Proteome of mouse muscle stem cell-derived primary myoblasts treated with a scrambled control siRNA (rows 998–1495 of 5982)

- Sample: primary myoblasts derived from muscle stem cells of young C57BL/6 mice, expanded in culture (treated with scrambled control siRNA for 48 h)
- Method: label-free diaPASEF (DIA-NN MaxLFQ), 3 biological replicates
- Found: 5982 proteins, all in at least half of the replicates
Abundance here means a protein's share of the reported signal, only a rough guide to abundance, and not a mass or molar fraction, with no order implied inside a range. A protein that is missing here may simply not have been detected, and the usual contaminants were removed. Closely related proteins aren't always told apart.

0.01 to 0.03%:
Aacs (Acetoacetyl-CoA synthetase); Abcf1 (ATP-binding cassette sub-family F member 1); Acad11 (Acyl-CoA dehydrogenase family member 11); Acadm (Medium-chain specific acyl-CoA dehydrogenase, mitochondrial); Acadvl (Very long-chain specific acyl-CoA dehydrogenase, mitochondrial); Acin1 (Apoptotic chromatin condensation inducer in the nucleus); Acox1 (Peroxisomal acyl-coenzyme A oxidase 1); Acy1 (N-acyl-aliphatic-L-amino acid amidohydrolase); Adi1 (Acireductone dioxygenase); Adrm1 (Proteasomal ubiquitin receptor ADRM1); Adsl (Adenylosuccinate lyase); Afm (Afamin); Akr1b8 (Aldose reductase-related protein 2); Aldh16a1 (Aldehyde dehydrogenase family 16 member A1); Ankrd50 (Ankyrin repeat domain 50); Anp32a (Acidic leucine-rich nuclear phosphoprotein 32 family member A); Anxa11 (Annexin A11); Ap1m1 (AP-1 complex subunit mu-1); Ap2b1 (AP-2 complex subunit beta); Ap2m1 (AP-2 complex subunit mu).
Ap3b1 (AP-3 complex subunit beta-1); Apip (Methylthioribulose-1-phosphate dehydratase); Apool (MICOS complex subunit Mic27); Arf4 (ADP-ribosylation factor 4); Arf5 (ADP-ribosylation factor 5); Arhgef7 (Rho guanine nucleotide exchange factor 7); Arl3 (ADP-ribosylation factor-like protein 3); Arpc4 (Actin-related protein 2/3 complex subunit 4); Arpin (Arpin); Atad1 (Outer mitochondrial transmembrane helix translocase); Atp1a1 (Sodium/potassium-transporting ATPase subunit alpha-1); Atp1b3 (Sodium/potassium-transporting ATPase subunit beta-3); Atp2a2 (Sarcoplasmic/endoplasmic reticulum calcium ATPase 2); Atp2b1 (Plasma membrane calcium-transporting ATPase 1); Atxn10 (Ataxin-10); Atxn2l (Ataxin-2-like protein); Bag3 (BAG family molecular chaperone regulator 3); Bag6 (Large proline-rich protein BAG6); Bid (BH3-interacting domain death agonist); Birc6 (Dual E2 ubiquitin-conjugating enzyme/E3 ubiquitin-protein ligase BIRC6).
Bles03 (UPF0696 protein C11orf68 homolog); Blmh (Bleomycin hydrolase); Blvra (Biliverdin reductase A); Bola2 (BolA-like protein 2); Bpnt1 (3'(2'),5'-bisphosphate nucleotidase 1); Bsg (Basigin); Btf3l4 (Transcription factor BTF3 homolog 4); Bub3 (Mitotic checkpoint protein BUB3); Bud31 (Protein BUD31 homolog); Camk2d (Calcium/calmodulin-dependent protein kinase type II subunit delta); Cand2 (Cullin-associated NEDD8-dissociated protein 2); Casp3 (Caspase-3); Casp6 (Caspase-6); Cavin4 (Caveolae-associated protein 4); Cbr1 (Carbonyl reductase [NADPH] 1); Ccar1 (Cell division cycle and apoptosis regulator protein 1); Ccdc47 (PAT complex subunit CCDC47); Cd2bp2 (CD2 antigen cytoplasmic tail-binding protein 2); Cd44 (CD44 antigen); Cd81 (CD81 antigen).
Cdc5l (Cell division cycle 5-like protein); Chchd2 (Coiled-coil-helix-coiled-coil-helix domain-containing protein 2); Chordc1 (Cysteine and histidine-rich domain-containing protein 1); Chtop (Chromatin target of PRMT1 protein); Clint1 (Clathrin interactor 1); Clns1a (Methylosome subunit pICln); Clptm1 (Putative lipid scramblase CLPTM1); Cluh (Clustered mitochondria protein homolog); Commd9 (COMM domain-containing protein 9); Comt (Catechol O-methyltransferase); Cope (Coatomer subunit epsilon); Copg1 (Coatomer subunit gamma-1); Copg2 (Coatomer subunit gamma-2); Cops3 (COP9 signalosome complex subunit 3); Cops4 (COP9 signalosome complex subunit 4); Cox6c (Cytochrome c oxidase subunit 6C); Cpne3 (Copine-3); Cpq (Carboxypeptidase Q); Cpsf6 (Cleavage and polyadenylation specificity factor subunit 6); Crk (Adapter molecule crk).
Cstf2 (Cleavage stimulation factor subunit 2); Ctbp1 (C-terminal-binding protein 1); Ctbp2 (C-terminal-binding protein 2); Ctnnb1 (Catenin beta-1); Ctnnbl1 (Beta-catenin-like protein 1); Cul3 (Cullin-3); Cuta (Protein CutA); Cyb5b (Cytochrome b5 type B); Cyb5r1 (NADH-cytochrome b5 reductase 1); Cyfip1 (Cytoplasmic FMR1-interacting protein 1); Dctn1 (Dynactin subunit 1); Ddah2 (Putative hydrolase DDAH2); Ddb1 (DNA damage-binding protein 1); Ddx17 (Probable ATP-dependent RNA helicase DDX17); Ddx18 (ATP-dependent RNA helicase DDX18); Ddx19a (ATP-dependent RNA helicase DDX19A); Ddx23 (RNA helicase); Ddx39a (ATP-dependent RNA helicase DDX39A); Decr1 (2,4-dienoyl-CoA reductase [(3E)-enoyl-CoA-producing], mitochondrial); Degs1 (Sphingolipid delta(4)-desaturase DES1).
Deptor (DEP domain-containing mTOR-interacting protein); Dhx38 (RNA helicase); Dnajb4 (DnaJ homolog subfamily B member 4); Dnm1l (Dynamin-1-like protein); Dnmt1 (DNA (cytosine-5)-methyltransferase 1); Dnph1 (5-hydroxymethyl-dUMP N-hydrolase); Dpp3 (Dipeptidyl peptidase 3); Drap1 (Dr1-associated corepressor); Dync1i2 (Cytoplasmic dynein 1 intermediate chain 2); Dynll1 (Dynein light chain 1, cytoplasmic); Dynlt1 (Dynein light chain Tctex-type 1); Ebna1bp2 (Probable rRNA-processing protein EBP2); Ech1 (Delta(3,5)-Delta(2,4)-dienoyl-CoA isomerase, mitochondrial); Eci1 (Enoyl-CoA delta isomerase 1, mitochondrial); Ecpas (Proteasome adapter and scaffold protein ECM29); Edc4 (Enhancer of mRNA-decapping protein 4); Ehd1 (EH domain-containing protein 1); Eif2a (Eukaryotic translation initiation factor 2A); Eif2b3 (Translation initiation factor eIF2B subunit gamma); Eif3k (Eukaryotic translation initiation factor 3 subunit K).
Elob (Elongin-B); Emd (Emerin); Eny2 (Transcription and mRNA export factor ENY2); Ephx1 (Epoxide hydrolase 1); Esyt2 (Extended synaptotagmin-2); Exosc4 (Exosome complex component RRP41); Fam98b (Protein FAM98B); Far1 (Fatty acyl-CoA reductase 1); Fbln1 (Fibulin-1); Fdps (Farnesyl pyrophosphate synthase); Fen1 (Flap endonuclease 1); Fhl2 (Four and a half LIM domains protein 2); Fip1l1 (Pre-mRNA 3'-end-processing factor FIP1); Fis1 (Mitochondrial fission 1 protein); Flii (Protein flightless-1 homolog); Fxr2 (FMR1 autosomal homolog 2); Galk1 (Galactokinase); Gamt (Guanidinoacetate N-methyltransferase); Gbf1 (Golgi-specific brefeldin A-resistance guanine nucleotide exchange factor 1); Gdi1 (Rab GDP dissociation inhibitor alpha).
Gfm1 (Elongation factor G, mitochondrial); Gfus (GDP-L-fucose synthase); Git2 (ARF GTPase-activating protein GIT2); Glb1 (Beta-galactosidase); Glrx (Glutaredoxin-1); Gnb1 (Guanine nucleotide-binding protein G(I)/G(S)/G(T) subunit beta-1); Gnb2 (Guanine nucleotide-binding protein G(I)/G(S)/G(T) subunit beta-2); Gns (N-acetylglucosamine-6-sulfatase); Gps1 (G protein pathway suppressor 1); Gsr (Glutathione reductase, mitochondrial); Gss (Glutathione synthetase); Gsta4 (Glutathione S-transferase A4); Gstm2 (Glutathione S-transferase Mu 2); Gtf2i (General transcription factor II-I); H1-0 (Histone H1.0); H1f10 (H1.10 linker histone); Hat1 (Histone acetyltransferase type B catalytic subunit); Hcfc1 (Host cell factor 1); Hdac1 (Histone deacetylase 1); Hddc2 (5'-deoxynucleotidase HDDC2).
Hdgf (Hepatoma-derived growth factor); Hdhd2 (Haloacid dehalogenase-like hydrolase domain-containing protein 2); Hexa (Beta-hexosaminidase subunit alpha); Hgfac (Hepatocyte growth factor activator serine protease); Hgs (Hepatocyte growth factor-regulated tyrosine kinase substrate); Hibadh (3-hydroxyisobutyrate dehydrogenase, mitochondrial); Hibch (3-hydroxyisobutyryl-CoA hydrolase, mitochondrial); Hint2 (Adenosine 5'-monophosphoramidase HINT2); Ide (Insulin degrading enzyme); Idh1 (Isocitrate dehydrogenase [NADP] cytoplasmic); Igbp1 (Immunoglobulin-binding protein 1); Igf2 (Insulin-like growth factor 2); Igf2bp3 (Insulin-like growth factor 2 mRNA-binding protein 3); Ik (Protein Red); Ilf2 (Interleukin enhancer-binding factor 2); Ilvbl (2-hydroxyacyl-CoA lyase 2); Impa1 (Inositol monophosphatase 1); Inppl1 (Phosphatidylinositol 3,4,5-trisphosphate 5-phosphatase 2); Ipo5 (Importin-5); Kcmf1 (E3 ubiquitin-protein ligase KCMF1).
Kif2a (Kinesin-like protein KIF2A); Kif5b (Kinesin-1 heavy chain); Klc2 (Kinesin light chain 2); Klhl40 (Kelch-like protein 40); Kpna4 (Importin subunit alpha-3); Ktn1 (Kinectin); Lama1 (Laminin subunit alpha-1); Larp1 (La-related protein 1); Lasp1 (LIM and SH3 domain protein 1); Lclat1 (Lysocardiolipin acyltransferase 1); Ldb3 (LIM domain-binding protein 3); Lims1 (LIM and senescent cell antigen-like-containing domain protein 1); Lmf2 (Lipase maturation factor 2); Lnpep (Leucyl-cystinyl aminopeptidase); Lrpap1 (Alpha-2-macroglobulin receptor-associated protein); Lrrc40 (Leucine-rich repeat-containing protein 40); Lrrc47 (Leucine-rich repeat-containing protein 47); Lrrfip1 (Leucine-rich repeat flightless-interacting protein 1); Lsm12 (Protein LSM12); Lsm3 (U6 snRNA-associated Sm-like protein LSm3).
Lsm8 (U6 snRNA-associated Sm-like protein LSm8); Ltv1 (Protein LTV1 homolog); Luc7l (Putative RNA-binding protein Luc7-like 1); Lypla1 (Acyl-protein thioesterase 1); Lzic (Protein LZIC); M6pr (Cation-dependent mannose-6-phosphate receptor); Macrod1 (ADP-ribose glycohydrolase MACROD1); Macroh2a2 (Core histone macro-H2A.2); Magoh/Magohb (Protein mago nashi homolog); Man2a1 (Alpha-mannosidase 2); Maoa (Amine oxidase [flavin-containing] A); Map2k1 (Dual specificity mitogen-activated protein kinase kinase 1); Map2k2 (Dual specificity mitogen-activated protein kinase kinase 2); Map7d1 (MAP7 domain-containing protein 1); Marcksl1 (MARCKS-related protein); Mbnl2/Mbnl1 (Muscleblind-like protein 2); Mcts1/Mcts2 (Malignant T-cell-amplified sequence 1); Me2 (NAD-dependent malic enzyme, mitochondrial); Mesd (LRP chaperone MESD); Mest (Mesoderm-specific transcript protein).
Metap1 (Methionine aminopeptidase 1); Mettl13 (eEF1A lysine and N-terminal methyltransferase); Micos13 (MICOS complex subunit MIC13); Mrpl14 (Large ribosomal subunit protein uL14m); Mrpl19 (Large ribosomal subunit protein bL19m); Mrpl21 (Large ribosomal subunit protein bL21m); Mrpl3 (Large ribosomal subunit protein uL3m); Mrpl40 (Large ribosomal subunit protein mL40); Mrps18c (Small ribosomal subunit protein bS18m); Mrps31 (Small ribosomal subunit protein mS31); Mrps34 (Small ribosomal subunit protein mS34); Mrps9 (Small ribosomal subunit protein uS9m); Msi2 (RNA-binding protein Musashi homolog 2); Msrb3 (Peptide-methionine (R)-S-oxide reductase); Msto1 (Protein misato homolog 1); Mtor (Serine/threonine-protein kinase mTOR); Mtrex (Exosome RNA helicase MTR4); Mtx1 (Metaxin-1); Mvp (Major vault protein); Myg1 (MYG1 exonuclease).
Myl6b (Myosin light chain 6B); Myo18a (Unconventional myosin-XVIIIa); Myo1c (Unconventional myosin-Ic); Naxe (NAD(P)H-hydrate epimerase); Ndufa12 (NADH dehydrogenase [ubiquinone] 1 alpha subcomplex subunit 12); Ndufa2 (NADH dehydrogenase [ubiquinone] 1 alpha subcomplex subunit 2); Ndufb4 (NADH dehydrogenase [ubiquinone] 1 beta subcomplex subunit 4); Ndufb6 (NADH dehydrogenase [ubiquinone] 1 beta subcomplex subunit 6); Ndufb7 (NADH dehydrogenase [ubiquinone] 1 beta subcomplex subunit 7); Ndufs2 (NADH dehydrogenase [ubiquinone] iron-sulfur protein 2, mitochondrial); Ndufs3 (NADH dehydrogenase [ubiquinone] iron-sulfur protein 3, mitochondrial); Ndufs7 (NADH dehydrogenase [ubiquinone] iron-sulfur protein 7, mitochondrial); Ndufv1 (NADH dehydrogenase [ubiquinone] flavoprotein 1, mitochondrial); Nedd4l (E3 ubiquitin-protein ligase NEDD4-like); Nfu1 (NFU1 iron-sulfur cluster scaffold homolog, mitochondrial); Nif3l1 (NIF3-like protein 1); Nifk (MKI67 FHA domain-interacting nucleolar phosphoprotein); Nln (Neurolysin, mitochondrial); Nol9 (Polynucleotide 5'-hydroxyl-kinase NOL9); Nqo1 (NAD(P)H dehydrogenase [quinone] 1).
Nras/Kras/Hras (GTPase NRas); Nrdc (Nardilysin); Nsf (Vesicle-fusing ATPase); Nsfl1c (NSFL1 cofactor p47); Ntmt1 (N-terminal Xaa-Pro-Lys N-methyltransferase 1); Nubp2 (Cytosolic Fe-S cluster assembly factor NUBP2); Nucb1 (Nucleobindin-1); Nudcd2 (NudC domain-containing protein 2); Nudt2 (Bis(5'-nucleosyl)-tetraphosphatase [asymmetrical]); Nup133 (Nuclear pore complex protein Nup133); Nup54 (Nuclear pore complex protein Nup54); Nxf1 (Nuclear RNA export factor 1); Ociad1 (OCIA domain-containing protein 1); Ociad2 (OCIA domain-containing protein 2); Otud4 (OTU domain-containing protein 4); Ovca2 (Esterase OVCA2); Oxsr1 (Serine/threonine-protein kinase OSR1); Pabpn1 (Polyadenylate-binding protein 2); Pak1ip1 (p21-activated protein kinase-interacting protein 1); Pak2 (Serine/threonine-protein kinase PAK 2).
Papss1 (Bifunctional 3'-phosphoadenosine 5'-phosphosulfate synthase 1); Parp1 (Poly [ADP-ribose] polymerase); Parva (Alpha-parvin); Pcbp4 (Poly(rC)-binding protein 4); Pdap1 (28 kDa heat- and acid-stable phosphoprotein); Pdcd6 (Programmed cell death protein 6); Pdia2 (Protein disulfide-isomerase A2); Pdlim3 (PDZ and LIM domain protein 3); Pdlim7 (PDZ and LIM domain protein 7); Peg3 (Paternally-expressed gene 3 protein); Pes1 (Pescadillo homolog); Pex14 (Peroxisomal membrane protein PEX14); Pfdn1 (Prefoldin subunit 1); Pfdn6 (Prefoldin subunit 6); Pgm1 (Phosphoglucomutase-1); Picalm (Phosphatidylinositol-binding clathrin assembly protein); Pin4 (Peptidyl-prolyl cis-trans isomerase NIMA-interacting 4); Pitpnb (Phosphatidylinositol transfer protein beta isoform); Pitrm1 (Presequence protease, mitochondrial); Pla2g4a (Cytosolic phospholipase A2).
Plbd2 (Putative phospholipase B-like 2); Plod2 (procollagen-lysine 5-dioxygenase); Plpbp (Pyridoxal phosphate homeostasis protein); Pmpca (Mitochondrial-processing peptidase subunit alpha); Pnp (Purine nucleoside phosphorylase); Poldip2 (Polymerase delta-interacting protein 2); Polr1c (DNA-directed RNA polymerases I and III subunit RPAC1); Polr2e (DNA-directed RNA polymerases I, II, and III subunit RPABC1); Polr2f (DNA-directed RNA polymerases I, II, and III subunit RPABC2); Pomp (Proteasome maturation protein); Pop1 (Processing of 1, ribonuclease P/MRP family, (S. cerevisiae)); Por (NADPH--cytochrome P450 reductase); Ppa2 (Inorganic pyrophosphatase 2, mitochondrial); Ppig (Peptidyl-prolyl cis-trans isomerase G); Ppme1 (Protein phosphatase methylesterase 1); Ppp1cb (Serine/threonine-protein phosphatase PP1-beta catalytic subunit); Ppp1cc (Serine/threonine-protein phosphatase PP1-gamma catalytic subunit); Ppp1r7 (Protein phosphatase 1 regulatory subunit 7); Ppp1r8 (Nuclear inhibitor of protein phosphatase 1); Ppp2r1b (Serine/threonine-protein phosphatase 2A 65 kDa regulatory subunit A beta isoform).
Ppt1 (Palmitoyl-protein thioesterase 1); Preb (Guanine nucleotide-exchange factor SEC12); Prmt1 (Protein arginine N-methyltransferase 1); Prpf3 (U4/U6 small nuclear ribonucleoprotein Prp3); Prpf31 (U4/U6 small nuclear ribonucleoprotein Prp31); Prpf40a (Pre-mRNA-processing factor 40 homolog A); Prpf8 (Pre-mRNA-processing-splicing factor 8); Prps1 (Ribose-phosphate pyrophosphokinase 1); Prps1l1 (ribose-phosphate diphosphokinase); Prps2 (Ribose-phosphate pyrophosphokinase 2); Prune2 (Protein prune homolog 2); Psma4 (Proteasome subunit alpha type-4); Psmb7 (Proteasome subunit beta type-7); Psmd14 (26S proteasome non-ATPase regulatory subunit 14); Psph (Phosphoserine phosphatase); Ptma (Prothymosin alpha); Ptpn11 (Tyrosine-protein phosphatase non-receptor type 11); Pura (Transcriptional activator protein Pur-alpha); Pxn (Paxillin); Pycr3 (Pyrroline-5-carboxylate reductase 3).
Qdpr (Dihydropteridine reductase); Qki (KH domain-containing RNA-binding protein QKI); Rab14 (Ras-related protein Rab-14); Rab18 (Ras-related protein Rab-18); Rab21 (Ras-related protein Rab-21); Rab2a (Ras-related protein Rab-2A); Rab5b (Ras-related protein Rab-5B); Rab6a/Rab6b (Ras-related protein Rab-6A); Rala/Ralb (Ras-related protein Ral-A); Ranbp3 (Ran-binding protein 3); Raver1 (Ribonucleoprotein PTB-binding 1); Rbbp4 (Histone-binding protein RBBP4); Rbm12 (RNA-binding protein 12); Rbm39 (RNA-binding protein 39); Rbm8a (RNA-binding protein 8A); Rbmxl1 (RNA binding motif protein, X-linked-like-1); Rbpj (Recombining binding protein suppressor of hairless); Rcn1 (Reticulocalbin-1); Rcn2 (Reticulocalbin-2); Rdx (Radixin).
Rhob (Rho-related GTP-binding protein RhoB); Rin1 (Ras and Rab interactor 1); Rnaset2a/Rnaset2b (Ribonuclease T2-A); Rnf2 (E3 ubiquitin-protein ligase RING2); Rnpep (Aminopeptidase B); Rock2 (Rho-associated protein kinase 2); Rpe (Ribulose-phosphate 3-epimerase); Rpl36a (Large ribosomal subunit protein eL42); Rpl37 (Large ribosomal subunit protein eL37); Rps27l (Small ribosomal subunit protein eS27-like); Rrp12 (RRP12-like protein); Rsl1d1 (Ribosomal L1 domain-containing protein 1); Rtn4 (Reticulon-4); Rwdd1 (RWD domain-containing protein 1); Sacm1l (Phosphatidylinositol-3-phosphatase SAC1); Sae1 (SUMO-activating enzyme subunit 1); Samm50 (Sorting and assembly machinery component 50 homolog); Sar1a (Small COPII coat GTPase SAR1A); Sars2 (Serine--tRNA ligase, mitochondrial); Scarb2 (Lysosome membrane protein 2).
Scfd1 (Sec1 family domain-containing protein 1); Scp2 (Sterol carrier protein 2); Sdf2 (Stromal cell-derived factor 2); Sec23ip (Sec23 interacting protein); Sec24c (SEC24 homolog C, COPII coat complex component); Sec24d (SEC24 homolog D, COPII coat complex component); Sec31a (Protein transport protein Sec31A); Sec61a1 (Protein transport protein Sec61 subunit alpha isoform 1); Sec61b (Protein transport protein Sec61 subunit beta); Sec63 (Translocation protein SEC63 homolog); Sephs1 (Selenide, water dikinase 1); Septin8 (Septin-8); Sf3a1 (Splicing factor 3A subunit 1); Sf3a2 (Splicing factor 3a, subunit 2); Sf3a3 (Splicing factor 3A subunit 3); Sfxn3 (Sideroflexin-3); Shmt1 (Serine hydroxymethyltransferase, cytosolic); Sin3b (Paired amphipathic helix protein Sin3b); Skp1 (S-phase kinase-associated protein 1); Slc25a10 (Mitochondrial dicarboxylate carrier).
Slc25a12 (Electrogenic aspartate/glutamate antiporter SLC25A12, mitochondrial); Slc44a2 (Choline transporter-like protein 2); Slirp (SRA stem-loop-interacting RNA-binding protein, mitochondrial); Smc2 (Structural maintenance of chromosomes protein 2); Smc3 (Structural maintenance of chromosomes protein 3); Snrnp40 (U5 small nuclear ribonucleoprotein 40 kDa protein); Snrpa1 (U2 small nuclear ribonucleoprotein A'); Snrpc (U1 small nuclear ribonucleoprotein C); Snx3 (Sorting nexin-3); Snx5 (Sorting nexin-5); Snx6 (Sorting nexin-6); Snx9 (Sorting nexin-9); Spag9 (C-Jun-amino-terminal kinase-interacting protein 4); Spart (Spartin); Spcs2 (Signal peptidase complex subunit 2); Srp54 (Signal recognition particle subunit SRP54); Srp68 (Signal recognition particle subunit SRP68); Srp72 (Signal recognition particle subunit SRP72); Srp9 (Signal recognition particle 9 kDa protein); Srrt (Serrate RNA effector molecule homolog).
Srsf11 (Serine and arginine-rich splicing factor 11); Srsf9 (Serine/arginine-rich splicing factor 9); Stam (Signal transducing adapter molecule 1); Strn3 (Striatin-3); Sucla2 (Succinate--CoA ligase [ADP-forming] subunit beta, mitochondrial); Sumo1 (Small ubiquitin-related modifier 1); Supt4h1a/Supt4h1b (Transcription elongation factor SPT4-A); Surf4 (Surfeit locus protein 4); Tab2 (TGF-beta-activated kinase 1 and MAP3K7-binding protein 2); Taf15 (TATA-box binding protein associated factor 15); Tax1bp3 (Tax1-binding protein 3); Tbl3 (Transducin beta-like protein 3); Tcea1 (Transcription elongation factor A protein 1); Tcof1 (Treacle protein); Tes (Testin); Tfam (Transcription factor A, mitochondrial); Tfrc (Transferrin receptor protein 1); Thoc6 (THO complex subunit 6 homolog); Timm44 (Mitochondrial import inner membrane translocase subunit TIM44); Timm50 (Mitochondrial import inner membrane translocase subunit TIM50).
Tjp1 (Tight junction protein 1); Tmed4 (Transmembrane emp24 domain-containing protein 4); Tmem33 (Transmembrane protein 33); Tmod3 (Tropomodulin-3); Tmpo (Lamina-associated polypeptide 2, isoforms alpha/zeta); Tnnt2 (Troponin T, cardiac muscle); Tnpo1 (Transportin-1); Tnpo3 (Transportin-3); Tom1 (Target of Myb1 membrane trafficking protein); Tomm34 (Mitochondrial import receptor subunit TOM34); Tomm40 (Mitochondrial import receptor subunit TOM40 homolog); Tomm5 (Mitochondrial import receptor subunit TOM5 homolog); Top2b (DNA topoisomerase 2-beta); Tpr (Nucleoprotein TPR); Tprkb (EKC/KEOPS complex subunit Tprkb); Trmt2a (tRNA (uracil-5-)-methyltransferase homolog A); Trmt5 (tRNA (guanine(37)-N(1))-methyltransferase); Tsn (Translin); Ttll12 (Tubulin--tyrosine ligase-like protein 12); Tubg1/Tubg2 (Tubulin gamma-1 chain).
Twf1 (Twinfilin-1); Txndc12 (Thioredoxin domain-containing protein 12); Txnl1 (Thioredoxin-like protein 1); U2surp (U2 snRNP-associated SURP motif-containing protein); Uap1l1 (UDP-N-acetylhexosamine pyrophosphorylase-like protein 1); Uba3 (NEDD8-activating enzyme E1 catalytic subunit); Ubap2 (Ubiquitin-associated protein 2); Ube2c (Ubiquitin-conjugating enzyme E2 C); Ube2k (Ubiquitin-conjugating enzyme E2 K); Ube2m (NEDD8-conjugating enzyme Ubc12); Ube2v1 (Ubiquitin-conjugating enzyme E2 variant 1); Ubl5 (Ubiquitin-like protein 5); Uggt1 (UDP-glucose:glycoprotein glucosyltransferase 1); Ugp2 (UTP--glucose-1-phosphate uridylyltransferase); Uhrf1 (E3 ubiquitin-protein ligase UHRF1); Umps (Uridine 5'-monophosphate synthase); Uqcrq (Cytochrome b-c1 complex subunit 8); Urod (Uroporphyrinogen decarboxylase); Uso1 (General vesicular transport factor p115); Usp39 (Ubiquitin carboxyl-terminal hydrolase 39).
Usp5 (Ubiquitin carboxyl-terminal hydrolase 5); Usp9x (Ubiquitin carboxyl-terminal hydrolase 9X); Utp15 (U3 small nucleolar RNA-associated protein 15 homolog); Utp18 (U3 small nucleolar RNA-associated protein 18 homolog); Utp4 (U3 small nucleolar RNA-associated protein 4 homolog); Vcam1 (Vascular cell adhesion protein 1); Vwa5a (von Willebrand factor A domain-containing protein 5A); Wars1 (Tryptophan--tRNA ligase, cytoplasmic); Wdr77 (Methylosome protein WDR77); Xpnpep1 (X-prolyl aminopeptidase (aminopeptidase P) 1, soluble); Xrcc5 (X-ray repair cross-complementing protein 5); Yap1 (Transcriptional coactivator YAP1); Yme1l1 (ATP-dependent zinc metalloprotease YME1L1); Ythdf2 (YTH domain-containing family protein 2); Zc3h15 (Zinc finger CCCH domain-containing protein 15); Zftraf1 (Zinc finger TRAF-type-containing protein 1); Znf207 (BUB3-interacting and GLEBS motif-containing protein ZNF207); Znrd2 (Protein ZNRD2).